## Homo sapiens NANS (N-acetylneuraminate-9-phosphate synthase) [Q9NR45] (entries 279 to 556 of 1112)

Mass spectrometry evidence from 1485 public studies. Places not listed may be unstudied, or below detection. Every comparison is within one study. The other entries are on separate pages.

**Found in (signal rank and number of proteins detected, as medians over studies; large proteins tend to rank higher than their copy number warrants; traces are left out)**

- tumor-associated macrophages: no. 770 of 4700 (2 studies, 420 to 1100)
- kidney tubular epithelial cells: no. 1100 of 9200 (1 study)
- BE(2)-C cells: no. 840 of 5400 (2 studies, 800 to 880)
- HEK293A cells: no. 750 of 4400 (1 study)
- uterine fluid: no. 560 of 2400 (1 study)
- SNU-C5 cells (Homo sapiens with Escherichia coli): no. 1100 of 9100 (1 study)
- NALM-6 cells: no. 1000 of 8100 (1 study)
- Huh7 xenograft tumor (Homo sapiens with Mus musculus): no. 760 of 4400 (1 study)
- Panc-1 cells: no. 860 of 5600 (8 studies, middle half 740 to 990)
- U-87 MG cells: no. 830 of 5200 (4 studies, 61 to 1100)
- SCaBER cells: no. 850 of 5400 (1 study)
- SK-MEL-2 cells: no. 940 of 6600 (1 study)
- BT-20 cells: no. 900 of 6000 (2 studies, 890 to 910)
- Kasumi-1 cells: no. 780 of 4500 (3 studies, 540 to 800)
- MCF7-TR cells: no. 650 of 3100 (1 study)
- SiHa cells (Homo sapiens with Human papillomavirus type 16): no. 740 of 3900 (1 study)
- HGEK-16 gingival keratinocytes (Homo sapiens with Aggregatibacter aphrophilus): no. 680 of 3300 (1 study)
- medulloblastoma: no. 1000 of 7700 (2 studies, 910 to 1100)
- HFF-1 cells: no. 810 of 4700 (4 studies, 750 to 840)
- LP-1 cells: no. 1100 of 8100 (1 study)
- HMC3 cells: no. 1100 of 8100 (2 studies, 770 to 1400)
- breast tumor: no. 670 of 3200 (9 studies, middle half 580 to 950)
- C-28/I2 cells: no. 730 of 3800 (1 study)
- liver metastasis: no. 1000 of 7000 (1 study)
- KG-1 cells: no. 920 of 6000 (1 study)
- T-ALL cells: no. 1000 of 7500 (1 study)
- BJ-5ta cells: no. 960 of 6400 (1 study)
- SK-N-SH cells (Homo sapiens with Severe acute respiratory syndrome coronavirus 2): no. 810 of 4600 (1 study)
- MOLM-13 cells: no. 910 of 5800 (3 studies, 760 to 1000)
- iPSC-derived retinal pigment epithelium: no. 1000 of 7600 (1 study)
- pancreatic tumor epithelium: no. 670 of 3200 (1 study)
- NCI-H660 cells: no. 1200 of 9500 (1 study)
- vertebra bone marrow: no. 880 of 5400 (1 study)
- PL45 cells: no. 600 of 2500 (1 study)
- metastatic pancreatic ductal adenocarcinoma tumor: no. 1000 of 7000 (1 study)
- iPSC-derived midbrain dopaminergic neurons: no. 990 of 6800 (2 studies, 540 to 1400)
- RPTEC/TERT1 cells: no. 700 of 3300 (2 studies, 670 to 720)
- liver microtissues: no. 440 of 1300 (1 study)
- RS4;11 cells: no. 920 of 5800 (1 study)
- kidney organoids: no. 750 of 3800 (2 studies, 700 to 800)
- dermal microvascular endothelial cells: no. 990 of 6700 (2 studies, 820 to 1200)
- THP-1 cells (Homo sapiens with Mycobacterium marinum): no. 670 of 3100 (1 study)
- NUGC cells: no. 580 of 2200 (1 study)
- MDA-MB-231 cells: no. 780 of 4100 (40 studies, middle half 560 to 980)
- dermal interstitial fluid: no. 440 of 1300 (1 study)
- NCI-H1568 cells: no. 1000 of 7200 (1 study)
- neurons: no. 920 of 5800 (1 study)
- Ishikawa cells: no. 890 of 5400 (2 studies, 880 to 900)
- aortic valve: no. 760 of 3800 (1 study)
- A549 cells (Homo sapiens with Influenza A virus): no. 1000 of 7100 (4 studies, 740 to 1800)
- MCF10A cells: no. 820 of 4500 (10 studies, middle half 650 to 1300)
- enteroids: no. 980 of 6300 (1 study)
- breast: no. 630 of 2600 (5 studies, 450 to 1100)
- A2780 cells: no. 970 of 6100 (4 studies, 390 to 1600)
- organotypic epidermis: no. 1000 of 6700 (1 study)
- urothelial tumor cells: no. 760 of 3700 (1 study)
- SQ20B cells: no. 710 of 3200 (1 study)
- MDA-MB-468 cells: no. 930 of 5600 (5 studies, 450 to 1800)
- T cells: no. 780 of 3900 (6 studies, 490 to 1800)
- lung: no. 730 of 3400 (9 studies, middle half 610 to 850)
- NB4 cells: no. 880 of 4900 (2 studies, 760 to 1000)
- Flp-In 293 cells: no. 1100 of 7700 (1 study)
- NT2 cells: no. 980 of 6100 (2 studies, 850 to 1100)
- brain microvascular endothelial cells: no. 880 of 4900 (5 studies, 620 to 980)
- OVSAHO cells: no. 880 of 5000 (1 study)
- HPAC cells: no. 620 of 2400 (3 studies, 560 to 680)
- CD8+ T cell clones: no. 670 of 2800 (1 study)
- SW1990 cells: no. 1100 of 7000 (1 study)
- cancer cell lines: no. 1100 of 6900 (2 studies, 680 to 1400)
- A549 cells: no. 1000 of 6300 (28 studies, middle half 830 to 1100)
- giant cell tumor of bone cells: no. 1100 of 7000 (1 study)
- Huh7 cells (Homo sapiens with Severe acute respiratory syndrome coronavirus 2): no. 970 of 5900 (2 studies, 520 to 1400)
- jejunal mucosa: no. 1000 of 6400 (1 study)
- AsPC-1 cells: no. 800 of 4000 (3 studies, 700 to 990)
- glioblastoma stem cells: no. 740 of 3400 (1 study)
- HFFF2 cells (Homo sapiens with Human betaherpesvirus 5): no. 1100 of 6800 (1 study)
- ocular surface: no. 510 of 1600 (1 study)
- skull bone marrow: no. 840 of 4300 (1 study)
- neural progenitor cells: no. 970 of 5700 (5 studies, 600 to 2000)
- olfactory mucosa: no. 740 of 3300 (1 study)
- HepaRG cells: no. 600 of 2200 (3 studies, 490 to 630)
- H1944 cells: no. 660 of 2700 (1 study)
- induced neurons: no. 980 of 5900 (5 studies, 780 to 1400)
- acute myeloid leukemia cells: no. 840 of 4300 (1 study)
- A549-hACE2 cells: no. 1100 of 6700 (1 study)
- THP-1 macrophages: no. 810 of 4000 (10 studies, middle half 600 to 910)
- CFPAC-1 cells: no. 600 of 2200 (2 studies, 480 to 720)
- intervertebral disc: no. 480 of 1400 (1 study)
- QH cells: no. 770 of 3500 (1 study)
- prostate tumor xenograft: no. 500 of 1500 (1 study)
- HFFF2 cells: no. 1100 of 6700 (1 study)
- monocyte-derived dendritic cells: no. 590 of 2100 (1 study)
- JHOC-5 cells: no. 1100 of 6900 (2 studies, 630 to 1500)
- HL-60 cells: no. 880 of 4600 (6 studies, 460 to 1300)
- TEX cells: no. 1100 of 6800 (1 study)
- HBEC3-KT cells: no. 880 of 4600 (1 study)
- SUIT-2.028 cells: no. 540 of 1700 (1 study)
- urinary bladder: no. 880 of 4600 (1 study)
- HFF-1 cells (Homo sapiens with Monkeypox virus): no. 720 of 3000 (1 study)
- SW620 cells: no. 930 of 5000 (6 studies, 780 to 1500)
- HaCaT cells: no. 630 of 2300 (10 studies, middle half 500 to 670)
- KM12 cells: no. 970 of 5500 (2 studies, 370 to 1600)
- monocytes: no. 710 of 2900 (4 studies, 470 to 990)
- 92-1 cells: no. 720 of 2900 (1 study)
- dermal fibroblasts: no. 960 of 5300 (10 studies, middle half 670 to 1200)
- MKN cells: no. 620 of 2200 (1 study)
- coronary artery smooth muscle cells: no. 790 of 3600 (2 studies, 700 to 890)
- SNU-C5 cells: no. 1200 of 8000 (1 study)
- OCI-Ly1 cells: no. 1200 of 7900 (1 study)
- HEK293 cells: no. 980 of 5500 (52 studies, middle half 820 to 1200)
- bone marrow mesenchymal progenitor cells: no. 780 of 3500 (1 study)
- stem cell-derived islets: no. 910 of 4700 (1 study)
- CD4+ T cells: no. 960 of 5200 (4 studies, 480 to 4400)
- HGEK-16 gingival keratinocytes: no. 740 of 3100 (1 study)
- K029A cells: no. 1100 of 6600 (1 study)
- Calu-3 cells (Homo sapiens with Severe acute respiratory syndrome coronavirus 2): no. 1200 of 7400 (4 studies, 610 to 1900)
- LUHMES cells: no. 920 of 4700 (2 studies, 750 to 1100)
- liver: no. 920 of 4700 (21 studies, middle half 680 to 1200)
- WM239A cells: no. 1100 of 7200 (1 study)
- cytotrophoblast progenitor cells: no. 730 of 2900 (1 study)
- HGEK-16 gingival keratinocytes (Homo sapiens with Aggregatibacter actinomycetemcomitans): no. 780 of 3300 (1 study)
- SGBS preadipocytes: no. 690 of 2600 (1 study)
- NCI-H1650 cells: no. 780 of 3300 (1 study)
- HT-1080 cells: no. 960 of 5000 (5 studies, 820 to 1500)
- BJ fibroblasts: no. 670 of 2500 (1 study)
- OCI-AML5 cells: no. 1000 of 5900 (1 study)
- iPSC-derived myoblasts: no. 1000 of 5700 (1 study)
- pancreatic β-like cell spheroids: no. 660 of 2400 (1 study)
- H1975 cells: no. 740 of 3000 (1 study)
- Hs 766T cells: no. 660 of 2400 (2 studies, 620 to 710)
- Calu-3 cells: no. 1200 of 7400 (2 studies, 600 to 1700)
- LS174T cells: no. 930 of 4700 (2 studies, 660 to 1200)
- bronchial epithelial cells: no. 920 of 4600 (2 studies, 770 to 1100)
- bronchial epithelial cells (Homo sapiens with Severe acute respiratory syndrome-related coronavirus): no. 1000 of 5400 (1 study)
- HGEK-16 gingival keratinocytes (Homo sapiens with Aggregatibacter aphrophilus with Aggregatibacter actinomycetemcomitans): no. 780 of 3300 (1 study)
- differentiated neurons: no. 770 of 3200 (1 study)
- midbrain organoids: no. 900 of 4400 (2 studies, 800 to 1000)
- A549 cells (Homo sapiens with Severe acute respiratory syndrome coronavirus 2): no. 870 of 4100 (4 studies, 450 to 990)
- H1688 cells: no. 640 of 2200 (1 study)
- NCI-H838 cells: no. 770 of 3100 (1 study)
- Expi293F cells: no. 800 of 3400 (1 study)
- Ewing sarcoma xenograft tumors (Homo sapiens with Mus musculus): no. 1000 of 5600 (1 study)
- ML-2 cells: no. 1000 of 5800 (1 study)
- monocytes (Homo sapiens with Zika virus): no. 740 of 2800 (1 study)
- A549-hACE2 cells (Homo sapiens with Severe acute respiratory syndrome coronavirus 2): no. 1100 of 6700 (1 study)
- U2OS cells: no. 980 of 5000 (19 studies, middle half 780 to 1400)
- Huh7 cells: no. 1200 of 7200 (11 studies, middle half 800 to 1600)
- RD cells: no. 1200 of 7700 (2 studies, 880 to 1600)
- RD cells (Homo sapiens with Enterovirus A71): no. 710 of 2600 (1 study)
- bronchial epithelial cells (Homo sapiens with Severe acute respiratory syndrome coronavirus 2): no. 1000 of 5400 (1 study)
- SD-1 cells: no. 1100 of 5700 (1 study)
- Caco-2 cells (Homo sapiens with Severe acute respiratory syndrome coronavirus 2): no. 1000 of 5100 (4 studies, 440 to 1200)
- epidermis of skin equivalent: no. 850 of 3700 (1 study)
- SKOV3-IP1 cells: no. 1100 of 6300 (1 study)
- ovarian carcinoma: no. 930 of 4400 (1 study)
- patient-derived tumoroids: no. 1100 of 6600 (1 study)
- WM-266-4 cells: no. 700 of 2500 (1 study)
- blood neutrophils: no. 870 of 3800 (9 studies, middle half 690 to 1100)
- neural stem cells: no. 1300 of 8400 (2 studies, 1100 to 1400)
- diffuse intrinsic pontine glioma cells: no. 720 of 2600 (1 study)
- jejunal enteroids: no. 1200 of 6700 (1 study)
- tonsil: no. 850 of 3600 (2 studies, 780 to 920)
- skin fibroblasts: no. 890 of 3900 (10 studies, middle half 720 to 1200)
- OE33 cells: no. 960 of 4600 (2 studies, 550 to 1400)
- bone marrow stromal cells: no. 750 of 2800 (2 studies, 670 to 840)
- HFF-1 cells (Homo sapiens with Human betaherpesvirus 5): no. 1000 of 5100 (1 study)
- double-positive cells: no. 1100 of 5800 (1 study)
- fibroblasts (Homo sapiens with Human betaherpesvirus 5): no. 1200 of 6900 (1 study)
- SU-DIPGXIII cells: no. 730 of 2600 (1 study)
- KG-1a cells: no. 1100 of 6000 (1 study)
- KM12L4a cells: no. 1100 of 5600 (1 study)
- HPDE cells: no. 720 of 2500 (1 study)
- hippocampal graft (Homo sapiens with Mus musculus): no. 1300 of 7600 (1 study)
- hepatic progenitor cells: no. 830 of 3400 (1 study)
- ME-1 cells: no. 1100 of 5800 (1 study)
- iPSC-derived astrocytes (Homo sapiens with JC polyomavirus): no. 1300 of 7600 (1 study)
- PC-3 cells: no. 1100 of 5800 (10 studies, middle half 990 to 1200)
- maternal-fetal contact region: no. 510 of 1200 (1 study)
- head and neck squamous cell carcinoma tumor: no. 1400 of 9200 (1 study)
- iPSC-derived cardiac cells: no. 1200 of 6800 (1 study)
- sonicate fluid: no. 630 of 1900 (2 studies, 360 to 900)
- HAP1 cells: no. 1200 of 7000 (12 studies, middle half 1100 to 1600)
- THP-1 cells (Homo sapiens with Semliki Forest virus): no. 1000 of 4900 (1 study)
- EA.hy926 cells: no. 1300 of 7900 (2 studies, 470 to 2100)
- U251 cells: no. 1100 of 5400 (3 studies, 900 to 1800)
- red blood cells: no. 430 of 840 (3 studies, 370 to 450)
- myotubes: no. 750 of 2500 (3 studies, 660 to 780)
- HFE cells: no. 610 of 1700 (1 study)
- liver sinusoidal endothelial cells: no. 1200 of 6800 (1 study)
- SK-N-BE(2) cells: no. 1200 of 6600 (2 studies, 1000 to 1400)
- VCaP cells: no. 1200 of 6300 (2 studies, 540 to 1800)
- JSQ-3 cells: no. 850 of 3300 (1 study)
- Jurkat cells: no. 1100 of 5900 (18 studies, middle half 990 to 1900)
- pelvis: no. 1100 of 5400 (1 study)
- liver spheroids: no. 1200 of 5900 (1 study)
- thrombus: no. 630 of 1800 (2 studies, 540 to 720)
- terminal ileum: no. 580 of 1500 (1 study)
- MM6 cells: no. 1200 of 5900 (1 study)
- low-density neutrophils: no. 860 of 3200 (1 study)
- 786-O cells: no. 660 of 1900 (2 studies, 650 to 670)
- MRC-5 cells: no. 900 of 3500 (3 studies, 800 to 960)
- A549-ACE2 cells (Homo sapiens with Severe acute respiratory syndrome-related coronavirus): no. 1100 of 5700 (1 study)
- BEAS-2B cells: no. 760 of 2500 (3 studies, 490 to 870)
- prefrontal cortex: no. 1100 of 5100 (2 studies, 420 to 1700)
- AML cells: no. 1200 of 5800 (4 studies, 560 to 1700)
- U937 cells: no. 1100 of 5400 (6 studies, 990 to 1600)
- tumor pericytes: no. 1100 of 5600 (1 study)
- NCM460 cells: no. 560 of 1300 (1 study)
- pelvis bone marrow: no. 1100 of 5500 (1 study)
- endometrium: no. 960 of 4000 (1 study)
- keratinocytes: no. 980 of 4100 (6 studies, 500 to 1200)
- synovial fibroblasts: no. 970 of 4100 (2 studies, 630 to 1300)
- 2102Ep cells: no. 870 of 3200 (1 study)
- PC-3 and PC-3M cells: no. 790 of 2600 (1 study)
- dental pulp stem cells: no. 1000 of 4400 (1 study)
- THP-1 cells: no. 1000 of 4600 (18 studies, middle half 880 to 1200)
- A549-ACE2 cells: no. 1200 of 5700 (3 studies, 810 to 1300)
- HaCaT cells (Homo sapiens with Human alphaherpesvirus 1): no. 1200 of 5800 (1 study)
- fibroblasts (Homo sapiens with Murine respirovirus): no. 1300 of 7300 (1 study)
- Caki-2 cells: no. 880 of 3300 (1 study)
- bone marrow: no. 960 of 3800 (2 studies, 750 to 1200)
- occipital cortex: no. 950 of 3800 (1 study)
- blastocyst: no. 1200 of 5800 (1 study)
- SH-SY5Y cells: no. 1300 of 7300 (14 studies, middle half 1200 to 1800)
- A549-ACE2 cells (Homo sapiens with Severe acute respiratory syndrome coronavirus 2): no. 1200 of 5700 (3 studies, 840 to 1300)
- mammary xenograft tumor (Homo sapiens with Mus musculus): no. 1400 of 8100 (1 study)
- SK-OV-3 cells: no. 970 of 3900 (5 studies, 770 to 1100)
- fibroblasts: no. 1200 of 5700 (6 studies, 720 to 1500)
- jejunal enterocytes: no. 1200 of 6200 (1 study)
- neuroepithelial stem cells: no. 880 of 3200 (1 study)
- triple-negative breast cancer cells: no. 740 of 2300 (1 study)
- RT-112 cells: no. 790 of 2600 (2 studies, 590 to 990)
- PL-21 cells: no. 1200 of 5700 (1 study)
- QBI-293 cells: no. 1300 of 7000 (1 study)
- T-REx-293 cells: no. 1300 of 7100 (2 studies, 1200 to 1400)
- stem cell-derived cardiomyocyte aggregates: no. 980 of 4000 (1 study)
- HEL cells: no. 1200 of 5500 (1 study)
- KYSE-270 cells: no. 1400 of 8300 (1 study)
- naive pluripotent stem cells: no. 1000 of 4300 (1 study)
- iPSC-derived cardiomyocytes: no. 1100 of 4600 (8 studies, middle half 780 to 1400)
- gingival crevicular fluid (Homo sapiens with microbial community): no. 780 of 2500 (1 study)
- cervical squamous cell carcinoma cells: no. 1300 of 6300 (1 study)
- heart left ventricle: no. 1200 of 5500 (3 studies, 740 to 1300)
- BeWo b30 cells: no. 1000 of 4000 (1 study)
- carotid atherosclerotic plaque: no. 870 of 3000 (2 studies, 830 to 910)
- PeTa cells: no. 960 of 3700 (1 study)
- SUIT-2 cells: no. 760 of 2300 (2 studies, 680 to 850)
- CHP-212 cells: no. 700 of 1900 (1 study)
- ECRF24 cells: no. 920 of 3300 (1 study)
- lymphoblastoid cells: no. 960 of 3600 (2 studies, 920 to 1000)
- bladder cancer cell lines: no. 1100 of 4900 (1 study)
- pancreatic duct-like organoids: no. 1200 of 5200 (2 studies, 1100 to 1200)
- hepatocyte-like cells: no. 920 of 3300 (1 study)
- HPNE cells: no. 1100 of 4900 (1 study)
- PANC-1 and stellate cell co-culture: no. 750 of 2200 (1 study)
- NCI-H2030 cells: no. 1200 of 5600 (2 studies, 1000 to 1400)
- meningioma: no. 650 of 1600 (2 studies, 570 to 720)
- OCI-AML3 cells: no. 1100 of 4300 (3 studies, 960 to 2000)
- follicular fluid: no. 510 of 980 (1 study)
- sweat: no. 500 of 920 (2 studies, 490 to 500)
- MelJuSo cells: no. 1200 of 5000 (2 studies, 1000 to 1300)
- 22Rv1 cells: no. 1200 of 5100 (9 studies, middle half 740 to 1200)
- carotid artery: no. 760 of 2200 (1 study)
- SIG-M5 cells: no. 1300 of 5800 (1 study)
- ACH-3P cells: no. 840 of 2600 (1 study)
- CD4+ CAR-T cells: no. 1200 of 5100 (1 study)
- adipose-derived stem cells: no. 910 of 3100 (1 study)
- kidney cortex: no. 1100 of 4600 (2 studies, 950 to 1300)
- stratum corneum: no. 980 of 3500 (1 study)
- frontal cortex: no. 1000 of 3700 (5 studies, 860 to 1100)
- vertebra: no. 1300 of 5700 (1 study)
- astrocytes (Homo sapiens with Severe acute respiratory syndrome coronavirus 2): no. 1200 of 5600 (1 study)
- Caki-1 cells: no. 780 of 2200 (3 studies, 600 to 1000)
- oral squamous cell carcinoma: no. 1100 of 4600 (1 study)
- testicular peritubular cells: no. 840 of 2600 (2 studies, 700 to 980)
- bile: no. 760 of 2000 (2 studies, 660 to 850)
- HEL92.1.7 cells: no. 1300 of 5800 (1 study)
- iPSC-derived midbrain progenitor cells: no. 1400 of 6700 (1 study)